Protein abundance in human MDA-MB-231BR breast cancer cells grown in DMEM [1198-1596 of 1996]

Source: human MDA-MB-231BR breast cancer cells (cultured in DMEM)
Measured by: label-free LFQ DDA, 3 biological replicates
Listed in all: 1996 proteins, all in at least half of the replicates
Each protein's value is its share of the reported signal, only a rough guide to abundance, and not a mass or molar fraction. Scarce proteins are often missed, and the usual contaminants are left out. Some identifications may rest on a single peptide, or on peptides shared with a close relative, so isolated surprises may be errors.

gene	protein	amount (ppm)	detected_in
PPA2	Inorganic pyrophosphatase 2, mitochondrial	82	3/3
TRAPPC3	Trafficking protein particle complex subunit 3	82	3/3
ECE1	Endothelin-converting enzyme 1	82	3/3
SP1	Transcription factor Sp1	82	3/3
RPL13	Large ribosomal subunit protein eL13	82	3/3
RPS7	Small ribosomal subunit protein eS7	82	3/3
ACBD6	Acyl-CoA-binding domain-containing protein 6	82	3/3
C11orf68	UPF0696 protein C11orf68	81	3/3
PSMB4	Proteasome subunit beta type-4	81	3/3
NUDT4	Diphosphoinositol polyphosphate phosphohydrolase 2	81	3/3
AGR2	Anterior gradient protein 2 homolog	81	3/3
NHP2	H/ACA ribonucleoprotein complex subunit 2	81	3/3
USP10	Ubiquitin carboxyl-terminal hydrolase 10	81	3/3
SF3B1	Splicing factor 3B subunit 1	81	3/3
ARPC4	Actin-related protein 2/3 complex subunit 4	80	3/3
RHOG	Rho-related GTP-binding protein RhoG	80	3/3
RAB5C	Ras-related protein Rab-5C	80	2/3
MTA2	Metastasis-associated protein MTA2	80	3/3
ABCF1	ATP-binding cassette sub-family F member 1	80	3/3
FTH1	Ferritin heavy chain	80	3/3
NES	Nestin	80	3/3
PSMC6	26S proteasome regulatory subunit 10B	80	3/3
TP53I3	Quinone oxidoreductase PIG3	80	3/3
UBA6	Ubiquitin-like modifier-activating enzyme 6	80	3/3
RPS26	Small ribosomal subunit protein eS26	79	3/3
UQCR10	Cytochrome b-c1 complex subunit 9	79	3/3
MYLK	Myosin light chain kinase, smooth muscle	79	3/3
NUP93	Nuclear pore complex protein Nup93	79	3/3
ACSL3	Fatty acid CoA ligase Acsl3	79	3/3
KDELC2		79	3/3
CAD	Multifunctional protein CAD	79	3/3
NCOR2	Nuclear receptor corepressor 2	79	2/3
SNAP23	Synaptosomal-associated protein 23	79	3/3
EPN1	Epsin-1	79	3/3
ATL3	Atlastin-3	79	3/3
TAGLN	Transgelin	79	3/3
TIMM44	Mitochondrial import inner membrane translocase subunit TIM44	79	3/3
COPZ1	Coatomer subunit zeta-1	79	3/3
CPD	Carboxypeptidase D	78	3/3
TMED5	Transmembrane emp24 domain-containing protein 5	78	3/3
FAM120A	Constitutive coactivator of PPAR-gamma-like protein 1	78	2/3
PTK7	Inactive tyrosine-protein kinase 7	78	3/3
HGH1	Protein HGH1 homolog	78	3/3
CDK1	Cyclin-dependent kinase 1	78	3/3
MPHOSPH10	U3 small nucleolar ribonucleoprotein protein MPP10	78	3/3
SQRDL		77	3/3
SRSF11	Serine/arginine-rich splicing factor 11	77	3/3
OLA1	Obg-like ATPase 1	77	3/3
MGST3	Glutathione S-transferase 3, mitochondrial	77	3/3
ARMC6	Armadillo repeat-containing protein 6	77	3/3
MLEC	Malectin	77	3/3
GIPC1	PDZ domain-containing protein GIPC1	77	2/3
PAF1	RNA polymerase II-associated factor 1 homolog	77	3/3
SLC39A14	Metal cation symporter ZIP14	76	3/3
SCARB2	Lysosome membrane protein 2	76	2/3
PPP6R1	Serine/threonine-protein phosphatase 6 regulatory subunit 1	76	3/3
PSMD12	26S proteasome non-ATPase regulatory subunit 12	76	3/3
RRP1	Ribosomal RNA processing protein 1 homolog A	76	3/3
TACC1	Transforming acidic coiled-coil-containing protein 1	76	3/3
EIF3L	Eukaryotic translation initiation factor 3 subunit L	76	3/3
KPNA4	Importin subunit alpha-3	75	3/3
ATF7IP	Activating transcription factor 7-interacting protein 1	75	3/3
RCC1	Regulator of chromosome condensation	75	2/3
UGP2	UTP--glucose-1-phosphate uridylyltransferase	75	3/3
CKS2	Cyclin-dependent kinases regulatory subunit 2	75	3/3
MORF4L2	Mortality factor 4-like protein 2	75	3/3
PRPS1	Ribose-phosphate pyrophosphokinase 1	75	3/3
GNS	N-acetylglucosamine-6-sulfatase	75	3/3
SHMT2	Serine hydroxymethyltransferase, mitochondrial	75	3/3
DYNC1LI2	Cytoplasmic dynein 1 light intermediate chain 2	75	3/3
GID8	Glucose-induced degradation protein 8 homolog	74	3/3
SLIRP	SRA stem-loop-interacting RNA-binding protein, mitochondrial	74	3/3
COPRS	Coordinator of PRMT5 and differentiation stimulator	74	3/3
ZCCHC8	Zinc finger CCHC domain-containing protein 8	74	3/3
UBA2	SUMO-activating enzyme subunit 2	74	3/3
GALE	UDP-glucose 4-epimerase	74	3/3
G3BP2	Ras GTPase-activating protein-binding protein 2	74	3/3
NUP88	Nuclear pore complex protein Nup88	74	3/3
APMAP	Adipocyte plasma membrane-associated protein	74	3/3
RFC4	Replication factor C subunit 4	74	3/3
PSMB3	Proteasome subunit beta type-3	74	3/3
OPA1	Dynamin-like GTPase OPA1, mitochondrial	74	3/3
ARFGAP1	ADP-ribosylation factor GTPase-activating protein 1	74	3/3
POLR2M		74	3/3
GART	Trifunctional purine biosynthetic protein adenosine-3	74	3/3
NDUFS1	NADH-ubiquinone oxidoreductase 75 kDa subunit, mitochondrial	74	3/3
SDHA	Succinate dehydrogenase [ubiquinone] flavoprotein subunit, mitochondrial	73	3/3
BUB3	Mitotic checkpoint protein BUB3	73	3/3
DYNLT1	Dynein light chain Tctex-type 1	73	2/3
LGALS3BP	Galectin-3-binding protein	73	3/3
HK2	Hexokinase-2	73	2/3
GYG1	Glycogenin-1	73	3/3
TMA16	Translation machinery-associated protein 16	73	3/3
REPS1	RalBP1-associated Eps domain-containing protein 1	73	3/3
DNASE2	Deoxyribonuclease-2-alpha	73	3/3
DLGAP5	Disks large-associated protein 5	72	2/3
STX4	Syntaxin-4	72	3/3
RAI14	Ankycorbin	72	3/3
RSL1D1	Ribosomal L1 domain-containing protein 1	72	3/3
PEA15	Astrocytic phosphoprotein PEA-15	72	3/3
EDC4	Enhancer of mRNA-decapping protein 4	72	3/3
ZC3H14	Zinc finger CCCH domain-containing protein 14	72	3/3
ADAR	Double-stranded RNA-specific adenosine deaminase	72	3/3
NELFCD	Negative elongation factor C/D	72	3/3
ZNF330	Zinc finger protein 330	72	3/3
MAN2B1	Lysosomal alpha-mannosidase	71	3/3
RPL38	Large ribosomal subunit protein eL38	71	3/3
PRNP		71	2/3
MCCC2	Methylcrotonoyl-CoA carboxylase beta chain, mitochondrial	71	3/3
PACSIN3	Protein kinase C and casein kinase substrate in neurons protein 3	71	3/3
HDDC3	Guanosine-3',5'-bis(diphosphate) 3'-pyrophosphohydrolase MESH1	71	3/3
THOP1	Thimet oligopeptidase	71	3/3
ATP6V1B2	V-type proton ATPase subunit B, brain isoform	71	2/3
ZFAND1	AN1-type zinc finger protein 1	70	2/3
CWC27	Spliceosome-associated protein CWC27 homolog	70	3/3
CFL2	Cofilin-2	70	3/3
CPOX	Oxygen-dependent coproporphyrinogen-III oxidase, mitochondrial	70	3/3
TOM1	Target of Myb1 membrane trafficking protein	70	3/3
EEF1E1	Eukaryotic translation elongation factor 1 epsilon-1	70	3/3
TPX2	Targeting protein for Xklp2	70	3/3
SPG20		70	3/3
DCK	Deoxycytidine kinase	70	3/3
APP	Amyloid-beta precursor protein	70	3/3
NDRG3	Protein NDRG3	70	3/3
TCEA1	Transcription elongation factor A protein 1	70	3/3
PSMC5	26S proteasome regulatory subunit 8	70	3/3
SMC1A	Structural maintenance of chromosomes protein 1A	70	3/3
SF3B3	Splicing factor 3B subunit 3	70	3/3
SERPINB8	Serpin B8	69	3/3
SEC13	Protein SEC13 homolog	69	3/3
ACY1	Aminoacylase-1	69	3/3
PRPSAP1	Phosphoribosyl pyrophosphate synthase-associated protein 1	69	2/3
SCAF11	Protein SCAF11	69	3/3
CARS		69	3/3
PEX5	Peroxisomal targeting signal 1 receptor	69	3/3
TOM1L2	TOM1-like protein 2	69	3/3
ETHE1	Persulfide dioxygenase ETHE1, mitochondrial	69	3/3
PRRC2A	Protein PRRC2A	69	3/3
SFXN1	Sideroflexin-1	68	3/3
PRPF4	U4/U6 small nuclear ribonucleoprotein Prp4	68	3/3
SF3B5	Splicing factor 3B subunit 5	68	3/3
SCAMP3	Secretory carrier-associated membrane protein 3	68	3/3
FAHD2A	Oxaloacetate tautomerase FAHD2A, mitochondrial	68	3/3
PALLD	Palladin	68	3/3
ETS1	Protein C-ets-1	68	3/3
H2AFY		68	3/3
SMC3	Structural maintenance of chromosomes protein 3	67	3/3
DNPH1	5-hydroxymethyl-dUMP N-hydrolase	67	3/3
DAB2	Disabled homolog 2	67	3/3
VAT1	Synaptic vesicle membrane protein VAT-1 homolog	67	3/3
ASAH1	Acid ceramidase	67	2/3
FSTL1	Follistatin-related protein 1	67	3/3
FAM21A		67	3/3
POLR2A	DNA-directed RNA polymerase II subunit RPB1	66	3/3
PCYT2	Ethanolamine-phosphate cytidylyltransferase	66	3/3
INF2	Inverted formin-2	66	3/3
TAF10	Transcription initiation factor TFIID subunit 10	66	3/3
GABPA	GA-binding protein alpha chain	66	3/3
UBE2L3	Ubiquitin-conjugating enzyme E2 L3	66	3/3
NEDD4L	E3 ubiquitin-protein ligase NEDD4-like	66	2/3
SDCBP	Syntenin-1	66	3/3
MCM4	DNA replication licensing factor MCM4	66	3/3
PSMD7	26S proteasome non-ATPase regulatory subunit 7	66	2/3
PTPRJ	Receptor-type tyrosine-protein phosphatase eta	66	3/3
CD99L2	CD99 antigen-like protein 2	66	3/3
SH3GLB1	Endophilin-B1	66	3/3
MSRA	Mitochondrial peptide methionine sulfoxide reductase	66	3/3
DNTTIP2	Deoxynucleotidyltransferase terminal-interacting protein 2	66	3/3
RSF1	Remodeling and spacing factor 1	65	3/3
DDX54	ATP-dependent RNA helicase DDX54	65	3/3
PDXK	Pyridoxal kinase	65	3/3
PFKP	ATP-dependent 6-phosphofructokinase, platelet type	65	3/3
BLVRA	Biliverdin reductase A	65	3/3
UTP14A	U3 small nucleolar RNA-associated protein 14 homolog A	65	3/3
RAB14	Ras-related protein Rab-14	65	3/3
H1F0		65	2/3
APLP2	Amyloid beta precursor like protein 2	65	3/3
PYCR2	Pyrroline-5-carboxylate reductase 2	65	3/3
EIF3E	Eukaryotic translation initiation factor 3 subunit E	64	3/3
PROSER2	Proline and serine-rich protein 2	64	3/3
WTAP	Pre-mRNA-splicing regulator WTAP	64	3/3
SORD	Sorbitol dehydrogenase	64	3/3
EIF2B5	Translation initiation factor eIF2B subunit epsilon	64	3/3
RABGGTB	Geranylgeranyl transferase type-2 subunit beta	64	3/3
CDC26	Anaphase-promoting complex subunit CDC26	64	2/3
HSD17B10	3-hydroxyacyl-CoA dehydrogenase type-2	64	3/3
NCEH1	Neutral cholesterol ester hydrolase 1	63	3/3
UBR4	E3 ubiquitin-protein ligase UBR4	63	3/3
PSMB1	Proteasome subunit beta type-1	63	2/3
GLS	Glutaminase kidney isoform, mitochondrial	63	3/3
CDC42	Cell division control protein 42 homolog	63	3/3
KPNA3	Importin subunit alpha-4	63	3/3
SEPTIN7	Septin-7	62	3/3
NUP50	Nuclear pore complex protein Nup50	62	2/3
STXBP1	Syntaxin-binding protein 1	62	2/3
ARID1A	AT-rich interactive domain-containing protein 1A	62	3/3
FHL3	Four and a half LIM domains protein 3	62	3/3
EXOC7	Exocyst complex component 7	62	3/3
SHC1	SHC-transforming protein 1	62	3/3
VPS35	Vacuolar protein sorting-associated protein 35	62	3/3
GCN1L1		61	3/3
PLS1	Plastin-1	61	3/3
MAVS	Mitochondrial antiviral-signaling protein	61	3/3
PAFAH1B1	Platelet-activating factor acetylhydrolase IB subunit beta	61	3/3
EIF2A	Eukaryotic translation initiation factor 2A	61	3/3
PTK2	Focal adhesion kinase 1	61	3/3
PPIL1	Peptidyl-prolyl cis-trans isomerase-like 1	61	3/3
IKBKG	NF-kappa-B essential modulator	61	3/3
PHB2	Prohibitin-2	61	2/3
PROSC		61	3/3
NACC1	Nucleus accumbens-associated protein 1	61	3/3
CTSD	Cathepsin D	60	3/3
THOC3	THO complex subunit 3	60	2/3
RALB	Ras-related protein Ral-B	60	3/3
HEXIM1	Protein HEXIM1	60	2/3
ZNF326	DBIRD complex subunit ZNF326	60	3/3
NMT1	Glycylpeptide N-tetradecanoyltransferase 1	60	2/3
TACC3	Transforming acidic coiled-coil-containing protein 3	60	3/3
DHX16	Pre-mRNA-splicing factor ATP-dependent RNA helicase DHX16	60	3/3
ETF1	Eukaryotic peptide chain release factor subunit 1	60	3/3
LSM2	U6 snRNA-associated Sm-like protein LSm2	60	3/3
COIL	Coilin	60	3/3
LAS1L	Ribosomal biogenesis protein LAS1L	59	3/3
PPP2CB	Serine/threonine-protein phosphatase 2A catalytic subunit beta isoform	59	3/3
ERLIN2	Erlin-2	59	3/3
FHL1	Four and a half LIM domains protein 1	59	3/3
ECI2	Enoyl-CoA delta isomerase 2	59	3/3
APOA1BP		59	3/3
RARS		59	3/3
BCL9L	B-cell CLL/lymphoma 9-like protein	59	3/3
FARSB	Phenylalanine--tRNA ligase beta subunit	59	3/3
BAG2	BAG family molecular chaperone regulator 2	59	3/3
DYNC1LI1	Cytoplasmic dynein 1 light intermediate chain 1	59	3/3
EIF4G2	Eukaryotic translation initiation factor 4 gamma 2	59	3/3
PDP1	[Pyruvate dehydrogenase [acetyl-transferring]]-phosphatase 1, mitochondrial	59	3/3
NSF	Vesicle-fusing ATPase	58	3/3
PAIP2	Polyadenylate-binding protein-interacting protein 2	58	3/3
RBM10		58	3/3
DDX10	Probable ATP-dependent RNA helicase DDX10	58	3/3
ARPC5L	Actin-related protein 2/3 complex subunit 5-like protein	58	2/3
PSMD5	26S proteasome non-ATPase regulatory subunit 5	58	3/3
C11orf54	Ester hydrolase C11orf54	58	3/3
ATP2B1	Plasma membrane calcium-transporting ATPase 1	58	3/3
BOD1L1	Biorientation of chromosomes in cell division protein 1-like 1	58	3/3
NDUFB9	NADH dehydrogenase [ubiquinone] 1 beta subcomplex subunit 9	58	2/3
SSFA2		58	3/3
FXR2	RNA-binding protein FXR2	57	3/3
CD2AP	CD2-associated protein	57	3/3
BAX	Apoptosis regulator BAX	57	3/3
NRAS	GTPase NRas	57	3/3
PDS5A	Sister chromatid cohesion protein PDS5 homolog A	57	3/3
ARPC2	Actin-related protein 2/3 complex subunit 2	57	3/3
TJP2	Tight junction protein 2	57	3/3
DAXX	Death domain-associated protein 6	57	3/3
GSPT1	Eukaryotic peptide chain release factor GTP-binding subunit ERF3A	57	3/3
PRPF40A	Pre-mRNA-processing factor 40 homolog A	57	3/3
MSI2	RNA-binding protein Musashi homolog 2	56	3/3
SEC22B	Vesicle-trafficking protein SEC22b	56	2/3
SNRPB2	U2 small nuclear ribonucleoprotein B''	56	2/3
TMEM43	Transmembrane protein 43	56	2/3
QKI	KH domain-containing RNA-binding protein QKI	56	3/3
RBM26	RNA-binding protein 26	56	3/3
PSMB7	Proteasome subunit beta type-7	56	3/3
MLLT4		56	3/3
ABRACL	Costars family protein ABRACL	56	3/3
ADRM1	Proteasomal ubiquitin receptor ADRM1	55	3/3
USP7	Ubiquitin carboxyl-terminal hydrolase 7	55	3/3
LZTFL1	Leucine zipper transcription factor-like protein 1	55	3/3
TP53	Cellular tumor antigen p53	55	3/3
UGDH	UDP-glucose 6-dehydrogenase	55	3/3
VTA1	Vacuolar protein sorting-associated protein VTA1 homolog	55	3/3
PREP	Prolyl endopeptidase	55	3/3
CD55	Complement decay-accelerating factor	55	3/3
FNBP1	Formin-binding protein 1	55	3/3
RING1	E3 ubiquitin-protein ligase RING1	55	2/3
ARPC1B	Actin-related protein 2/3 complex subunit 1B	55	3/3
ATP6V1A	V-type proton ATPase catalytic subunit A	55	3/3
GSDMD	Gasdermin-D	55	2/3
GNAI2	Guanine nucleotide-binding protein G(i) subunit alpha-2	55	3/3
LZIC	Protein LZIC	54	3/3
CCDC58		54	3/3
DNMT1	DNA (cytosine-5)-methyltransferase 1	54	3/3
SEC23IP	SEC23-interacting protein	54	2/3
RIC8A	Chaperone Ric-8A	54	3/3
STAM	Signal transducing adapter molecule 1	54	3/3
MOCS2		54	3/3
TIPRL	TIP41-like protein	54	3/3
SARS2	Serine--tRNA ligase, mitochondrial	53	3/3
ISCA2	Iron-sulfur cluster assembly 2 homolog, mitochondrial	53	3/3
NRBP1	Nuclear receptor-binding protein	53	3/3
SMARCC2	SWI/SNF complex subunit SMARCC2	53	3/3
ANAPC13	Anaphase-promoting complex subunit 13	53	3/3
TIMM9	Mitochondrial import inner membrane translocase subunit Tim9	53	3/3
PSMA2	Proteasome subunit alpha type-2	53	3/3
TRIP11	Thyroid receptor-interacting protein 11	53	3/3
COPG1	Coatomer subunit gamma-1	53	3/3
PC	Pyruvate carboxylase, mitochondrial	53	3/3
DDB1	DNA damage-binding protein 1	53	3/3
PPP2R2A	Serine/threonine-protein phosphatase 2A 55 kDa regulatory subunit B alpha isoform	53	3/3
TMX1	Thioredoxin-related transmembrane protein 1	53	3/3
HNRNPH2	Heterogeneous nuclear ribonucleoprotein H2	52	3/3
LRRC47	Leucine-rich repeat-containing protein 47	52	3/3
LONP1	Lon protease homolog, mitochondrial	52	3/3
NXN	Nucleoredoxin	52	3/3
LSM12	Protein LSM12	52	3/3
GOLPH3L	Golgi phosphoprotein 3-like	52	3/3
PRPF31	U4/U6 small nuclear ribonucleoprotein Prp31	52	3/3
STAT3	Signal transducer and activator of transcription 3	52	3/3
BZW2	eIF5-mimic protein 1	52	3/3
DUSP3	Dual specificity protein phosphatase 3	52	3/3
UNC45A	Protein unc-45 homolog A	52	3/3
GAA	Lysosomal alpha-glucosidase	52	3/3
REXO2	Oligoribonuclease, mitochondrial	52	3/3
COMT	Catechol O-methyltransferase	52	3/3
CETN2	Centrin-2	52	3/3
ITGA2	Integrin alpha-2	52	3/3
SCAMP1	Secretory carrier-associated membrane protein 1	52	3/3
NEIL1	Endonuclease 8-like 1	52	3/3
LRRC20	Leucine-rich repeat-containing protein 20	52	3/3
PYGB	Glycogen phosphorylase, brain form	52	3/3
AHSA1	Activator of 90 kDa heat shock protein ATPase homolog 1	52	2/3
MINPP1	Multiple inositol polyphosphate phosphatase 1	51	3/3
NHLRC2	NHL repeat-containing protein 2	51	3/3
IPO4	Importin-4	51	3/3
NPEPPS	Puromycin-sensitive aminopeptidase	51	3/3
PPP1R13L	RelA-associated inhibitor	51	2/3
LRPAP1	Alpha-2-macroglobulin receptor-associated protein	51	3/3
DNAJC7	DnaJ homolog subfamily C member 7	51	3/3
RPE	Ribulose-phosphate 3-epimerase	51	3/3
CCDC9	Coiled-coil domain-containing protein 9	51	3/3
MOB4	MOB-like protein phocein	51	3/3
SLU7	Pre-mRNA-splicing factor SLU7	51	3/3
CGGBP1	CGG triplet repeat-binding protein 1	50	3/3
ARHGEF1	Rho guanine nucleotide exchange factor 1	50	3/3
MPLKIP	M-phase-specific PLK1-interacting protein	50	2/3
FAM98A	Protein FAM98A	50	3/3
RPL37A	Large ribosomal subunit protein eL43	50	2/3
RRP1B	Ribosomal RNA processing protein 1 homolog B	50	2/3
IGF2BP3	Insulin-like growth factor 2 mRNA-binding protein 3	50	3/3
DNMBP	Dynamin-binding protein	49	3/3
RPS4X	Small ribosomal subunit protein eS4, X isoform	49	3/3
PPP2R1B	Serine/threonine-protein phosphatase 2A 65 kDa regulatory subunit A beta isoform	49	3/3
RPRD1A	Regulation of nuclear pre-mRNA domain-containing protein 1A	49	3/3
HSPBP1	Hsp70-binding protein 1	49	3/3
RPL3	Large ribosomal subunit protein uL3	49	2/3
GNAS		49	2/3
RPA2	Replication protein A 32 kDa subunit	49	2/3
FHOD1	FH1/FH2 domain-containing protein 1	49	3/3
PPP3CA	Protein phosphatase 3 catalytic subunit alpha	49	3/3
CRELD1	Protein disulfide isomerase CRELD1	49	3/3
DYNC1H1	Cytoplasmic dynein 1 heavy chain 1	48	3/3
RPL10	Large ribosomal subunit protein uL16	48	2/3
TSNAX	Translin-associated protein X	48	3/3
C18orf25		48	2/3
PTGR2	Prostaglandin reductase 2	48	3/3
SUGT1	Protein SGT1 homolog	48	2/3
SPAG7	Sperm-associated antigen 7	48	3/3
CAND1	Cullin-associated NEDD8-dissociated protein 1	48	3/3
SMARCA5	SWI/SNF-related matrix-associated actin-dependent regulator of chromatin subfamily A member 5	48	2/3
NDUFS3	NADH dehydrogenase [ubiquinone] iron-sulfur protein 3, mitochondrial	48	3/3
HAGH	Hydroxyacylglutathione hydrolase, mitochondrial	48	3/3
NSUN2	RNA cytosine C(5)-methyltransferase NSUN2	48	3/3
PHF3	PHD finger protein 3	47	3/3
LARS		47	3/3
XAB2	Pre-mRNA-splicing factor SYF1	47	3/3
SF3B6	Splicing factor 3B subunit 6	47	3/3
TPBG	Trophoblast glycoprotein	47	3/3
TYMS	Thymidylate synthase	47	3/3
LRRFIP2	Leucine-rich repeat flightless-interacting protein 2	47	2/3
SNRNP200	U5 small nuclear ribonucleoprotein 200 kDa helicase	47	3/3
DDX6	Probable ATP-dependent RNA helicase DDX6	47	3/3
MOB1A	MOB kinase activator 1A	46	3/3
HOOK3	Protein Hook homolog 3	46	2/3
C20orf27		46	3/3
DSP	Desmoplakin	46	3/3
FKBP8	Peptidyl-prolyl cis-trans isomerase FKBP8	46	3/3
WBP2	WW domain-binding protein 2	46	3/3
ATRX	Transcriptional regulator ATRX	46	2/3
LEMD2	LEM domain-containing protein 2	46	3/3
PPIL3	Peptidyl-prolyl cis-trans isomerase-like 3	46	3/3
SMARCA4	SWI/SNF-related matrix-associated actin-dependent regulator of chromatin subfamily A member 4	46	3/3
UAP1L1	UDP-N-acetylhexosamine pyrophosphorylase-like protein 1	46	2/3
NDUFB4	NADH dehydrogenase [ubiquinone] 1 beta subcomplex subunit 4	45	2/3
CLIC6	Chloride intracellular channel protein 6	45	3/3
ACBD7	Acyl-CoA-binding domain-containing protein 7	45	3/3
MAP1S	Microtubule-associated protein 1S	45	3/3
PSMD14	26S proteasome non-ATPase regulatory subunit 14	45	3/3
ERLIN1	Erlin-1	45	2/3
DARS		45	2/3
GOLGB1	Golgin subfamily B member 1	45	2/3
CLPTM1	Putative lipid scramblase CLPTM1	45	3/3
NAPG	Gamma-soluble NSF attachment protein	45	3/3
CA13	Carbonic anhydrase 13	45	3/3
CSDE1	Cold shock domain-containing protein E1	45	3/3
NGDN	Neuroguidin	45	3/3
MRE11A		45	3/3
UBA3	NEDD8-activating enzyme E1 catalytic subunit	45	3/3
PQBP1	Polyglutamine-binding protein 1	45	3/3
TRIM25	E3 ubiquitin/ISG15 ligase TRIM25	45	3/3